== Wdr7 knockout versus control in mouse embryonic fibroblasts ==

Wdr7 is a subunit of the mammalian RAVE complex, which helps assemble the two halves of the V-ATPase proton pump that acidifies lysosomes, endosomes and the Golgi. In mouse embryonic fibroblasts, Wdr7 was disrupted by inducing Cas9 with doxycycline for four days in cells carrying a Wdr7-targeting guide pair. Controls carried a guide pair that cuts a non-coding region of chromosome 1. Post-nuclear supernatants were compared by label-free mass spectrometry.

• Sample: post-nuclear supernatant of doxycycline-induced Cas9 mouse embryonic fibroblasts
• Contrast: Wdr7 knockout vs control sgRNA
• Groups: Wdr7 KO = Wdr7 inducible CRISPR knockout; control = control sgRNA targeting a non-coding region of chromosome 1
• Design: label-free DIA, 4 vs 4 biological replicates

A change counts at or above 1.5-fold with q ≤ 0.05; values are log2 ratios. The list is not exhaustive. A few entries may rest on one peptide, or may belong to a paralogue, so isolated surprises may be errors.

Of 6767 proteins tested, 17 were higher and 13 lower in “Wdr7 KO” than in “control”.

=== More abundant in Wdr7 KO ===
• Iron-responsive element-binding protein 2 (Ireb2)	+1.9, 4/4 agree
• Profilin-2 (Pfn2)	+1.6, 4/4 agree
• Rho GDP-dissociation inhibitor 2 (Arhgdib)	+1.6, 4/4 agree
• D-glutamate cyclase, mitochondrial (Dglucy)	+1.1, 4/4 agree
• Transferrin receptor protein 1 (Tfrc)	+0.9, 4/4 agree
• Carbonyl reductase [NADPH] 3 (Cbr3)	+0.9, 4/4 agree
• L-xylulose reductase (Dcxr)	+0.9, 4/4 agree
• Steryl-sulfatase (Sts)	+0.8, 4/4 agree
• NHS-like protein 3 (Nhsl3)	+0.8, 4/4 agree
• Saccharopine dehydrogenase-like oxidoreductase (Sccpdh)	+0.7, 4/4 agree
• Moesin (Msn)	+0.7, 4/4 agree
• Cytoplasmic aconitate hydratase (Aco1)	+0.7, 4/4 agree
• [Pyruvate dehydrogenase (acetyl-transferring)] kinase isozyme 3, mitochondrial (Pdk3)	+0.7, 4/4 agree
• Immunoglobulin-binding protein 1 (Igbp1)	+0.7, 4/4 agree
• Cadherin-2 (Cdh2)	+0.6, 4/4 agree

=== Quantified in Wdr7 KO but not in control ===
• Protein Hook homolog 2 (Hook2)	4/4 replicates
• Structure-specific endonuclease subunit MUS81 (Mus81)	4/4 replicates

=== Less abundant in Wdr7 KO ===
• Ferritin light chain 1 (Ftl1)	-1.5, 4/4 agree
• Golgi apparatus protein 1 (Glg1)	-1.4, 4/4 agree
• DNA-directed RNA polymerase II subunit RPB4 (Polr2d)	-1.4, 3/3 agree
• Legumain (Lgmn)	-1.3, 4/4 agree
• Ferritin heavy chain (Fth1)	-1.1, 4/4 agree
• CCN family member 2 (Ccn2)	-0.9, 4/4 agree
• Epidermal growth factor receptor (Egfr)	-0.8, 4/4 agree
• Protein MTSS 2 (Mtss2)	-0.7, 3/3 agree
• Cation-independent mannose-6-phosphate receptor (Igf2r)	-0.7, 4/4 agree
• Growth factor receptor-bound protein 10 (Grb10)	-0.7, 4/4 agree
• SPARC (Sparc)	-0.7, 4/4 agree
• Lysosomal Pro-X carboxypeptidase (Prcp)	-0.7, 4/4 agree
• Sarcosine dehydrogenase, mitochondrial (Sardh)	-0.6, 4/4 agree

The changes carry a clear iron-deficiency signature: iron-responsive element-binding protein 2, cytoplasmic aconitase and transferrin receptor rise while both ferritin chains fall. This fits the textbook need for endosomal acidification to release iron from transferrin. Lysosomal legumain, Pro-X carboxypeptidase and the mannose-6-phosphate receptor are lower, consistent with disturbed lysosomal function, though Wdr7 itself was detected too rarely in the knockout to confirm its loss in this data.